Noelin-2 (Olfm2) in Rattus norvegicus

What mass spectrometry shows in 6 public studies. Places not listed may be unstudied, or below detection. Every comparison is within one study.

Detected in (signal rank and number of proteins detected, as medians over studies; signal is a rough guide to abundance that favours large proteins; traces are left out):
* neurointermediate lobe of pituitary; rank 2900 of 7000 (1 study)
* frontal cortex; rank 2900 of 5800 (2 studies, 2800 to 3000)
* hippocampus; rank 3700 of 8500 (2 studies, 2800 to 4500)

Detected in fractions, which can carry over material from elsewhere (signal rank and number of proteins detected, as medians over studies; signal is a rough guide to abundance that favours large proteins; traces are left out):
* cortical neurons, cell surface; rank 190 of 830 (1 study)

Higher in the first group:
* NHE6 knockout vs wild type — hippocampus of 8.5-month-old male rats — 1.3× (n=7)